# Bacillus subtilis ypfD (Small ribosomal subunit protein bS1 homolog)

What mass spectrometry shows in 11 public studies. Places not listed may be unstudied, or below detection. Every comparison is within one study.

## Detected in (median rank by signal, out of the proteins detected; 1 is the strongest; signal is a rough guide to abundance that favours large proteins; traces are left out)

spores and germinating cells; no. 14 of 1500 (1 study)
pellicle biofilm; no. 29 of 2500 (1 study)
spores; no. 36 of 1300 (1 study)
cultured cells; no. 110 of 1700 (6 studies, 50 to 160)

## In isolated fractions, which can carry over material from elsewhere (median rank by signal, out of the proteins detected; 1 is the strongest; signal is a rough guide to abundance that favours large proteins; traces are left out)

cultured cells, cytosol; no. 26 of 930 (2 studies, 19 to 34)
cultured cells, soluble fraction; no. 110 of 1700 (1 study)

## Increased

Bacillus subtilis PY79 wild-type cells; 3% ethanol (60 min) vs untreated: 3.9x (n=3)
Bacillus subtilis PY79 cells with clean deletion of rsbRA-rsbS and all other stressosome components; 3% ethanol (60 min) vs untreated, in stressosome deletion strain: 3.8x (n=3)
Bacillus subtilis PY79 cells with stop codons in rsbRA and rsbS and deletion of other stressosome components; 3% ethanol (60 min) vs untreated, in rsbRA/rsbS stop-codon strain: 4x (n=3)
Bacillus subtilis cultures grown in LB medium at 37 °C; 15 min at 54 °C vs before heat shock, wild type: 2x (n=3)
Bacillus subtilis cultures grown in LB medium at 37 °C; 30 min at 54 °C vs before heat shock, wild type: 2.6x (n=3)
Bacillus subtilis cultures grown in LB medium at 37 °C; 60 min at 54 °C vs before heat shock, wild type: 2.8x (n=3)
Bacillus subtilis cultures grown in LB medium at 37 °C; 30 min at 54 °C vs before heat shock, ymcA deletion: 2x (n=3)
Bacillus subtilis cultures grown in LB medium at 37 °C; 60 min at 54 °C vs before heat shock, ymcA deletion: 2.4x (n=3)
Bacillus subtilis 168 cells grown in LB; transition phase vs late exponential phase, wild type: 1.6x (n=4)

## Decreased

cytosolic proteins of Bacillus subtilis 168 trp+ grown in Belitsky minimal medium; 1 mM diamide for 1 h vs untreated control: 1.6x (n=3)
Bacillus subtilis 168 cells grown in LB; transition phase vs late exponential phase, (p)ppGpp0 mutant: 1.6x (n=4)